Chlorocebus sabaeus NPM1 Nucleophosmin 1

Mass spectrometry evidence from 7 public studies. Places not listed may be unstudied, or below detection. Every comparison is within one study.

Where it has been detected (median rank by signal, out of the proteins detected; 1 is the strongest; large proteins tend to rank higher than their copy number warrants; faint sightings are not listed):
- Vero E6 cells (Chlorocebus sabaeus with Severe acute respiratory syndrome coronavirus 2) [no. 68 of 2900 (6 studies, 26 to 140)]
- COS-7 cells [no. 210 of 7900 (1 study)]
- Vero E6 cells [no. 190 of 5100 (2 studies, 34 to 340)]